Homo sapiens PH domain leucine-rich repeat-containing protein phosphatase 1 (PHLPP1) [O60346]

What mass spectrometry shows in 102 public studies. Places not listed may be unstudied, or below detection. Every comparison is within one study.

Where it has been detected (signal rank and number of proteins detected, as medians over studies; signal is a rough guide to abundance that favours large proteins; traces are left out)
temporal cortex; no. 400 of 5300 (1 study)
hCMEC/D3 cells; no. 760 of 3200 (1 study)
head and neck squamous cell carcinoma tumor; no. 2100 of 9200 (1 study)
spleen; no. 1300 of 3200 (1 study)
MO3.13 cells; no. 1000 of 1600 (1 study)
THP-1 cells; no. 2400 of 5900 (3 studies, 610 to 3100)
hESC-derived organoids; no. 2700 of 7200 (1 study)
A549-ACE2 cells (Homo sapiens with Severe acute respiratory syndrome coronavirus 2); no. 2500 of 5700 (1 study)
neuroepithelial stem cells; no. 1900 of 3200 (1 study)
melanoma cells; no. 3000 of 7400 (1 study)
SCC13 cells; no. 2500 of 4400 (1 study)
RS4;11 cells; no. 2900 of 5800 (1 study)
RCC4 cells; no. 3100 of 6300 (1 study)
HaCaT cells (Homo sapiens with Human alphaherpesvirus 1); no. 3200 of 6600 (1 study)
K029A cells; no. 3300 of 6600 (1 study)
QBI-293 cells; no. 3500 of 7000 (1 study)
white matter; no. 3600 of 6900 (1 study)
high-grade glioma; no. 2900 of 4600 (1 study)
HepG2 cells; no. 3700 of 7200 (3 studies, 1200 to 4900)
glioblastoma cells; no. 4200 of 8700 (2 studies, 3400 to 5000)
iPSC-derived astrocytes (Homo sapiens with JC polyomavirus); no. 3900 of 7600 (1 study)
SK-MEL-28 cells; no. 4700 of 11000 (1 study)
induced pluripotent stem cells; no. 4100 of 7800 (8 studies, middle half 3300 to 4900)
blastocyst; no. 3600 of 5800 (1 study)
SaOS-2 cells; no. 4000 of 7000 (1 study)
hTERT RPE-1 cells; no. 4000 of 7100 (1 study)
EBC-1 cells; no. 4000 of 7100 (1 study)
urothelial cells (Homo sapiens with BK polyomavirus); no. 4200 of 7500 (1 study)
SCaBER cells; no. 3600 of 5400 (1 study)
renal proximal tubular epithelial cells (Homo sapiens with BK polyomavirus); no. 4200 of 7500 (1 study)
induced neurons; no. 4400 of 8000 (2 studies, 3900 to 4900)
HEK293 cells; no. 4400 of 7900 (4 studies, 2400 to 4900)
D283 Med cells; no. 4800 of 9600 (1 study)
2-cell embryo; no. 3900 of 6100 (1 study)
prefrontal cortex; no. 4600 of 8500 (1 study)
urothelial cells; no. 4400 of 7500 (1 study)
Huh7 cells; no. 5100 of 10000 (2 studies, 4800 to 5500)
KBM-7 cells; no. 4400 of 7500 (1 study)
A549-ACE2 cells; no. 3800 of 5700 (1 study)
HMC3 cells; no. 4600 of 8200 (1 study)
HFFF-TERT fibroblasts (Homo sapiens with Human betaherpesvirus 5); no. 4700 of 7800 (1 study)
U937 cells; no. 4500 of 7300 (1 study)
renal proximal tubular epithelial cells; no. 4600 of 7500 (1 study)
Flp-In T-REx 293 cells; no. 4800 of 8300 (1 study)
1321N1 cells; no. 5600 of 11000 (1 study)
HaCaT cells; no. 4700 of 7500 (2 studies, 3500 to 5800)
VCaP cells; no. 4600 of 7100 (1 study)
embryoid bodies; no. 4700 of 7200 (1 study)
LS180 cells; no. 5900 of 11000 (1 study)
bone marrow mesenchymal stem cells; no. 4900 of 7100 (1 study)
embryonic stem cells; no. 5500 of 9000 (3 studies, 3400 to 5900)
HAP1 cells; no. 5200 of 7900 (2 studies, 4800 to 5600)
JJN-3 cells; no. 5500 of 8400 (1 study)
K562 cells; no. 5300 of 7900 (2 studies)
SEM cells; no. 5400 of 8100 (1 study)
HEK293T cells; no. 5400 of 8100 (1 study)
HCT116 cells; no. 6300 of 9900 (2 studies, 6000 to 6600)
MDA-MB-468 cells; no. 6700 of 11000 (1 study)
foreskin fibroblasts; no. 6200 of 9000 (1 study)

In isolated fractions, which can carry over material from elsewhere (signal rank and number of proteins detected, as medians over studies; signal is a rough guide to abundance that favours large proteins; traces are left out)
brain white matter, myelin; no. 580 of 4600 (1 study)

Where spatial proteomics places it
cytosol; U2OS cells, HEK293 cells
cytosol, including cytoskeleton; HCC827 cells

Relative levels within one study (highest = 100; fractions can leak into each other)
HCC1143 cells 100, CAL-51 cells 70, HCC38 cells 66, SUM149PT cells 49, down to BT-20 cells 38
HCC1599 cells 100, HCC2157 cells 80, HCC1937 cells 43, MDA-MB-231 cells 40, down to SUM185PE cells 31
RS4;11 cells 100, MV4-11 cells 30, OCI-AML5 cells 28, KG-1 cells 16, down to ME-1 cells 14
NALM-16 cells 100, Kasumi-9 cells 83, P30-OHKUBO cells 81, MHH-CALL-2 cells 79, down to BE-13 cells 19

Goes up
vemurafenib (24 h) vs untreated [human A375 melanoma cells]: 1.6-fold (n=3)
CB039 (24 h) vs DMSO [human HCT-116 colon cancer cells]: 1.7-fold (n=4)
CB093 (24 h) vs DMSO [human HCT-116 colon cancer cells]: 1.5-fold (n=4)
iPSC 201B7 vs parental dermal fibroblasts [human induced pluripotent stem cells 201B7 vs human dermal fibroblasts HDF1388 in culture]: quantified only in iPSC (n=3)
large cell neuroendocrine carcinoma vs adenocarcinoma [early-stage non-small cell lung cancer tumours]: 1.3-fold (n=10)
prostratin vs untreated [human U937 promonocytic cells]: 1.5-fold (n=3)

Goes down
thalidomide-degrader-resistant vs parental [human A1847 ovarian cancer cells]: 5.3-fold (n=4)
gemcitabine (20 nM, 24 h) vs untreated [human A375 melanoma cells]: 1.9-fold (n=3)
riboflavin-deficient vs 1 µM riboflavin medium, 144 h [human A375 melanoma cells]: 1.8-fold (n=5)
EBV infection (2 days) vs uninfected [primary B cells isolated from human peripheral blood and cultured]: 1.5-fold (n=3)
EBV infection (4 days) vs uninfected [primary B cells isolated from human peripheral blood and cultured]: 2.2-fold (n=3)
EBV infection (7 days) vs uninfected [primary B cells isolated from human peripheral blood and cultured]: 2.5-fold (n=3)
EBV infection (14 days) vs uninfected [primary B cells isolated from human peripheral blood and cultured]: 2.4-fold (n=3)
covalent PIN1 inhibitor CL41 vs DMSO [cultured human cells]: 1.3-fold (n=2)
14 days of differentiation (PBS) vs undifferentiated [human neural stem cells differentiated in culture for 14 days vs human neural stem cells in culture]: 1.9-fold (n=3)
30 days of differentiation vs undifferentiated stem cells [human neocortex-derived neuroepithelial stem cell cultures]: 3.3-fold (n=3)
60 days of differentiation vs undifferentiated stem cells [human neocortex-derived neuroepithelial stem cell cultures]: 7.5-fold (n=3)
90 days of differentiation vs undifferentiated stem cells [human neocortex-derived neuroepithelial stem cell cultures]: 4.5-fold (n=3)
120 days of differentiation vs undifferentiated stem cells [human neocortex-derived neuroepithelial stem cell cultures]: 3.8-fold (n=2)
embryoid bodies vs iPSCs [embryoid bodies differentiated from human hi12 iPSCs vs human hi12 induced pluripotent stem cells]: 1.4-fold (n=3)
embryoid body differentiation vs undifferentiated stem cells [embryoid bodies differentiated from human HS980 embryonic stem cells vs human HS980 embryonic stem cells]: 1.5-fold (n=3)
auxin-induced UPF1 depletion (12 h) vs DMSO [human HCT116 cells with auxin-inducible degron-tagged UPF1]: 1.8-fold (n=3)
SDHA knockout vs control [human HEK293 cells]: 4.1-fold (n=3)
hypoxia (1% O2, 1 week) vs normoxia (21% O2) [human HEK293 wild-type cells]: 2-fold (n=3)
diclofenac plus interleukin-6 vs interleukin-6 alone [human HepG2 hepatoma cells]: 1.8-fold (n=3)
diclofenac vs DMSO vehicle [human HepG2 hepatoma cells]: 2-fold (n=3)
Inflachromene (5 days) vs untreated [proliferative early-passage human IMR90 lung fibroblasts]: 2.3-fold (n=3)
DMAG-17 (3 days) vs untreated [proliferative early-passage human IMR90 lung fibroblasts]: quantified only in untreated (n=3)
induced hepatocytes vs iPSCs, both control [induced hepatocytes differentiated from human iPSCs in culture vs human induced pluripotent stem cells]: 4.6-fold (n=5)
day 1 vs day 0 of neuronal differentiation [H9 human embryonic stem cells differentiating into induced neurons by NGN2 induction]: 2.4-fold (n=2)
day 2 vs day 0 of neuronal differentiation [H9 human embryonic stem cells differentiating into induced neurons by NGN2 induction]: 3.1-fold (n=2)
day 4 vs day 0 of neuronal differentiation [H9 human embryonic stem cells differentiating into induced neurons by NGN2 induction]: 2.1-fold (n=2)
day 6 vs day 0 of neuronal differentiation [H9 human embryonic stem cells differentiating into induced neurons by NGN2 induction]: 2.1-fold (n=2); this study has 3 more such comparisons
day 7 of neuronal induction vs undifferentiated iPSCs [human iPSC-derived cells carrying doxycycline-inducible NGN2, cultured feeder-free]: 3.1-fold (n=3)
day 14 of neuronal induction vs undifferentiated iPSCs [human iPSC-derived cells carrying doxycycline-inducible NGN2, cultured feeder-free]: 2.1-fold (n=3)
day 17 of differentiation vs day 0 [human induced pluripotent stem cells differentiated into keratinocytes in culture]: 1.8-fold (n=5)
day 7 of neuronal differentiation vs undifferentiated iPSCs [human KOLF2.1J iPSCs differentiated into neurons in culture]: 3.7-fold (n=5)
day 10 of neuronal differentiation vs undifferentiated iPSCs [human KOLF2.1J iPSCs differentiated into neurons in culture]: 3.8-fold (n=5)
day 14 of neuronal differentiation vs undifferentiated iPSCs [human KOLF2.1J iPSCs differentiated into neurons in culture]: 6-fold (n=5)
day 21 of neuronal differentiation vs undifferentiated iPSCs [human KOLF2.1J iPSCs differentiated into neurons in culture]: 5.9-fold (n=5)
day 3 vs day 0 of doxycycline-induced NGN3 differentiation [human NGN3-inducible iPSC-derived neurons (NGN3m line) differentiated in culture]: quantified only in Day 0 (n=3)
day 5 vs day 0 of doxycycline-induced NGN3 differentiation [human NGN3-inducible iPSC-derived neurons (NGN3m line) differentiated in culture]: quantified only in Day 0 (n=3)
chronic BRAF-inhibitor resistant vs parental, both DMSO-treated [human K029A melanoma cells]: 2.2-fold (n=3)
Plasmax vs DMEM culture medium [human MDA-MB-231BR breast cancer cells]: quantified only in DMEM (n=3)
doxycycline-induced CDS2 knockout vs DMSO vehicle [human OMM2.5 uveal melanoma cells expressing Cas9 with a doxycycline-inducible CDS2 sgRNA]: 2.3-fold (n=3)
5 uM brequinar (24 h) vs DMSO [human PaTu-8902 pancreatic cancer cells]: 1.4-fold (n=3)
5 uM brequinar (7 days) vs DMSO [human PaTu-8902 pancreatic cancer cells]: 1.6-fold (n=3)
day 8 vs day 0 of neuronal induction, 2D culture [human ReNcell neural stem cells differentiated into neurons]: 1.3-fold (n=2)
day 18 vs day 0 of neuronal induction, 2D culture [human ReNcell neural stem cells differentiated into neurons]: 1.4-fold (n=2)
day 18 vs day 0 of neuronal induction, 3D culture [human ReNcell neural stem cells differentiated into neurons]: 1.5-fold (n=2)
hypoxia vs normoxia, both at pH 6.4 [human SW1222 colorectal cancer cells]: 2.3-fold (n=3)
acidic pH 6.4 vs pH 7.4, both in hypoxia [human SW1222 colorectal cancer cells]: 2.4-fold (n=3)
day 90 vs day 60 [intact dorsal forebrain-enriched telencephalic organoids grown from human H9 embryonic stem cells]: 1.3-fold (n=3)
2% DMSO vs N2B27 medium without DMSO [human naive pluripotent stem cells differentiated in 2D culture toward trophectoderm]: 1.6-fold
100 mM ethanol for 48 h vs untreated [human VL-17A cells (HepG2 derivative overexpressing alcohol dehydrogenase and CYP2E1)]: 2.3-fold (n=5)

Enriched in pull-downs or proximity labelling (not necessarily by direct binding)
PIH1D1 BioID vs EGFP BioID, with FBS [streptavidin pull-downs of BioID-labelled proteins from human Flp-In T-REx 293 cells]: quantified only in PIH1D1 FBS (n=3)
FLAG-SCRIB pull-down vs control pull-down [anti-FLAG pull-downs from human HEK293T cells]: quantified only in SCRIB bait (n=9)

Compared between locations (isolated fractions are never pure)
foreskin fibroblasts vs HS980 embryonic stem cells [Homo sapiens]: 1.5-fold lower (n=3)

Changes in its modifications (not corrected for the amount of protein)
S118 phosphorylation (O60346): 10% serum (10 min) vs untreated [human BT-474 cells]: 3.7-fold lower (n=4)
S118 phosphorylation (O60346): DYRK1A(WT)-SFB overexpression vs parental [human RPE-1 retinal pigment epithelial cells]: 1.7-fold lower (n=4)
S118 phosphorylation (O60346): kinase-dead DYRK1A(K188R)-SFB vs wild-type DYRK1A-SFB overexpression [human RPE-1 retinal pigment epithelial cells]: 1.7-fold higher (n=4)
S131 phosphorylation (O60346): 10% serum (10 min) vs untreated [human DLD-1 cells]: 2.9-fold lower (n=4)
S335 phosphorylation (O60346): 10% serum (10 min) vs untreated [human cardiac myocytes (HCM) in culture]: 1.5-fold lower (n=4)
S335 phosphorylation (O60346): 10% serum (10 min) vs untreated [human ML-1 cells]: 1.7-fold lower (n=4)
S336 phosphorylation (O60346): DYRK1B-SFB overexpression (doxycycline, 36 h) vs DYRK1B control line [human RPE1 epithelial cells]: 1.5-fold higher (n=2)
S353 phosphorylation (O60346): 10% serum (10 min) vs untreated [human DLD-1 cells]: 14-fold higher (n=4)
S412 phosphorylation (O60346): MRTX1257 (24 h) vs DMSO [human NCI-H358 lung cancer cells]: 1.4-fold higher (n=4)
S412 phosphorylation (O60346): 10% serum (10 min) vs untreated [human ML-1 cells]: 65-fold lower (n=4)
S425 phosphorylation (O60346): DYRK1B-SFB overexpression (doxycycline, 36 h) vs DYRK1B control line [human RPE1 epithelial cells]: 1.3-fold lower (n=2)